# exoc-7 EXOCyst component in Caenorhabditis elegans

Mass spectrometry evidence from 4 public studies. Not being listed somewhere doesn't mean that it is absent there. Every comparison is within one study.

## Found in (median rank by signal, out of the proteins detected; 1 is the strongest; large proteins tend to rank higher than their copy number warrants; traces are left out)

- young adult: #2400 of 5200 (2 studies, 2100 to 2700)
- whole animal: #3800 of 6000 (1 study)

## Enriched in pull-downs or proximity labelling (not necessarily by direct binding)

- Sip1 pull-down vs pre-immune serum control, at 20 °C — antiserum co-immunoprecipitations from lysate of mixed-stage Caenorhabditis elegans worms — quantified only in Sip1 20 °C (n=3)
- Hsp16.2 pull-down vs pre-immune serum control, at 20 °C — antiserum co-immunoprecipitations from lysate of mixed-stage Caenorhabditis elegans worms — quantified only in Hsp16.2 20 °C (n=3)